**Gossypium hirsutum LOC107955620 (phosphoserine transaminase)**

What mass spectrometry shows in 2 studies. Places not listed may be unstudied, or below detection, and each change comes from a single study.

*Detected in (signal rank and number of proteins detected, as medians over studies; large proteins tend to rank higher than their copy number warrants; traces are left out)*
  mature pollen: #280 of 4400 (1 study)
  pollen, tetrad stage: #350 of 4400 (1 study)
  pollen: #160 of 810 (1 study)
  pollen, binucleate microspore stage: #390 of 4500 (1 study)
  pollen, uninucleate microspore stage: #520 of 4400 (1 study)
  anther: #980 of 3100 (1 study)
  leaf: #1900 of 3000 (1 study)